Lipids of historical museum versus contemporary Bombyx mori cocoon shells (negative-mode LC-MS/MS)

Cocoon shells of the domesticated silkworm Bombyx mori are spun mainly from the silk proteins fibroin and sericin but also carry small amounts of lipids. Historical shells from museum collections, many decades old and kept at room temperature, were compared with contemporary shells. Both groups span many silkworm races. Lipids were extracted with methanol and MTBE and measured by reversed-phase LC-MS/MS in negative ion mode.

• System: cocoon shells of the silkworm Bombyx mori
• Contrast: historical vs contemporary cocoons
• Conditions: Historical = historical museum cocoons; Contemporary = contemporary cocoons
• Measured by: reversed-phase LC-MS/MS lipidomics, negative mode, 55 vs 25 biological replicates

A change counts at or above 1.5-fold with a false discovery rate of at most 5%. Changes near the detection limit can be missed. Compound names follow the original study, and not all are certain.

Of 190 compounds compared, none was higher and 3 lower in “Historical” than in “Contemporary”.

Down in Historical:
compound,factor,same direction in
PC 18:0_18:1,51×,27/27
LPE 18:0,13×,52/52
LPE 18:1,13×,38/38

Among the lipids that differ are a diacyl phosphatidylcholine (18:0_18:1) and two lysophosphatidylethanolamines, all lower in the historical shells. Phospholipids are prone to hydrolysis and oxidation during long storage, so the difference most likely reflects sample age and storage rather than breeding history, and the two groups also differ in the races and regions they include. The two lysophosphatidylethanolamines fall by the same amount, which hints that their levels in old shells may be near the detection limit, so the size of the fold change is uncertain.